Title: Nuclear protein STH1/NPS1 (STH1) in Saccharomyces cerevisiae

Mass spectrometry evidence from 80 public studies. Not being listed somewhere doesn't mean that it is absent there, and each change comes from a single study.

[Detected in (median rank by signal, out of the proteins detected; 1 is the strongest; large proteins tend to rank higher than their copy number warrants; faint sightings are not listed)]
cultured cells  no. 1200 of 3300 (68 studies, middle half 830 to 1500)
meiotic cells  no. 1100 of 2600 (1 study)
colonies  no. 1600 of 2500 (1 study)

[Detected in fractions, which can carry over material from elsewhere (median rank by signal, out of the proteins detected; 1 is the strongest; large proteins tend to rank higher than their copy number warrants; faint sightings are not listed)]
cultured cells, chromatin  no. 20 of 4300 (2 studies, 7 to 34)
cultured cells, nucleus  no. 140 of 3400 (1 study)
cultured cells, carbonate-washed membranes  no. 300 of 2900 (1 study)
cultured cells, crude membranes  no. 340 of 3500 (1 study)
cultured cells, ER membranes, Rtn1 immunoisolation  no. 480 of 2300 (1 study)
cultured cells, ER membranes, Elo3 immunoisolation  no. 550 of 2100 (1 study)
cultured cells, insoluble fraction  no. 720 of 3200 (2 studies, 520 to 920)
cultured cells, 24,000 g pellet  no. 1000 of 3400 (1 study)

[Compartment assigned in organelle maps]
nucleus  yeast cells

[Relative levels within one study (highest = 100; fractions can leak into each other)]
fractions of cultured cells: 3,000 g pellet 100, 1,000 g pellet 94, 6,000 g pellet 86, 24,000 g pellet 76, down to cytosol 3

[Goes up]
Saccharomyces cerevisiae P1 strain colonies grown 4 days on GMA medium | whi2 deletion vs wild type | 1.5-fold (n=3)
Saccharomyces cerevisiae P1 strain colonies grown 4 days on GMA medium | psr1 psr2 double deletion vs wild type | 1.6-fold (n=3)
Saccharomyces cerevisiae chemostat cultures at dilution rate 0.2 per hour | nitrogen limitation (C/N 50) vs carbon limitation | 1.3-fold (n=2)

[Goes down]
soluble fraction of Saccharomyces cerevisiae cultures | 46 °C for 30 min vs 25 °C | 2.9-fold (n=3)
chromatin fraction of alpha-factor G1-arrested Saccharomyces cerevisiae cells | Zeocin vs untreated, in wild-type cells | 2.9-fold (n=3)
Saccharomyces cerevisiae cells | ethanol vs glucose as carbon source, wild type | 1.6-fold (n=4)

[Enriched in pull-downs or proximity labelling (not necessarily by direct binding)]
pull-downs with DNA baits from soluble protein extracts of wild-type Saccharomyces cerevisiae cells | telomeric DNA bait vs control DNA bait pull-down | 2.1-fold (n=4)
affinity purifications of Sgo1-6His-3Flag from Saccharomyces cerevisiae cells arrested in benomyl vs affinity purifications from Saccharomyces cerevisiae cells arrested in benomyl | Sgo1-6His-3Flag pull-down vs untagged control | quantified only in wild-type Sgo1 (n=3)
anti-FLAG pull-downs from Saccharomyces cerevisiae cells | Taf2-Flag pull-down vs untagged strain | 9.4-fold (n=3)
anti-FLAG pull-downs from Saccharomyces cerevisiae cells | Taf2ΔC1261-Flag pull-down vs untagged strain | 4.4-fold (n=3)
anti-HA pull-downs from Saccharomyces cerevisiae cells grown on ethanol | HA-Gid11 pull-down vs untagged control, cells grown on ethanol | 4.3-fold (n=4)
anti-V5 pull-downs of V5-Pdr3 from W303 yeast cells vs anti-V5 pull-downs from W303 yeast cells (no V5 tag control) | V5-Pdr3 pull-down vs untagged control, both under import stress | 2.4-fold (n=2)

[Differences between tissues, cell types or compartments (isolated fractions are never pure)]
high-speed sedimentation fractions of cross-linked lysate of Saccharomyces cerevisiae cells expressing Myc-tagged Tpk3 | pellet vs supernatant fraction, unstressed | 1.9-fold higher (n=3)

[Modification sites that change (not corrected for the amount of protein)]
S1045 phosphorylation (P32597): Saccharomyces cerevisiae cells grown in synthetic dextrose complete medium | rapamycin for 1 h vs untreated, in npr1 deletion cells | 2.4-fold higher (n=3)
S1045 phosphorylation (P32597): Saccharomyces cerevisiae wild-type cells grown in synthetic dextrose complete medium | nitrogen starvation vs exponential growth, wild type | 1.8-fold higher (n=6)
S1156 phosphorylation (P32597): Saccharomyces cerevisiae wild-type cells grown in synthetic dextrose complete medium | nitrogen starvation vs exponential growth, wild type | 2-fold lower (n=6)
S1188 phosphorylation (P32597): Saccharomyces cerevisiae wild-type cells grown in synthetic dextrose complete medium | nitrogen starvation vs exponential growth, wild type | 1.9-fold higher (n=6)
S171 phosphorylation (P32597): Saccharomyces cerevisiae wild-type cells grown in synthetic dextrose complete medium | nitrogen starvation vs exponential growth, wild type | 1.7-fold higher (n=6)
S38 phosphorylation (P32597): Saccharomyces cerevisiae wild-type cells grown in synthetic dextrose complete medium | nitrogen starvation vs exponential growth, wild type | 1.6-fold higher (n=6)
S51 phosphorylation (P32597): Saccharomyces cerevisiae BY4741 cells | starvation vs exponential growth | 2.8-fold higher (n=2)